## Mcpt3 Mast cell protease 3, Mus musculus [P21843]

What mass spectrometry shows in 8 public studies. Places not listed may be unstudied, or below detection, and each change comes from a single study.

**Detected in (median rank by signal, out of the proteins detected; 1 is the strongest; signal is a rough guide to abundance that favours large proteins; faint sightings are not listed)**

- mast cells — rank 4 of 6600 (1 study)
- peritoneal mast cells — rank 14 of 4700 (1 study)
- peritoneal exudate cells — rank 850 of 4700 (1 study)
- adipose tissue — rank 2600 of 6500 (1 study)
- thoracic aorta — rank 4400 of 7900 (1 study)

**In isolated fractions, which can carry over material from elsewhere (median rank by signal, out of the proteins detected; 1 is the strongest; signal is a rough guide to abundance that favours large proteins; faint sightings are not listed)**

- sciatic nerve, myelin — rank 110 of 1000 (1 study)
- mast cell intracellular traps, secretome — rank 130 of 440 (1 study)

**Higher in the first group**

- 14-week-old vs 4-week-old females — paw skin (dermis and epidermis) of C57BL/6J mice — 1.9× (n=4)

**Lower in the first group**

- IL-4 and IL-33 vs untreated — cultured primary mouse mast cells — 2.2× (n=4)
- spared nerve injury vs sham surgery, 14 days after — sciatic nerve of 4-week-old female mice — 2.9× (n=5)

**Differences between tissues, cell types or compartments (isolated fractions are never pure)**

- sorted mast cells vs total peritoneal exudate cells — Mus musculus — 120× higher (n=6)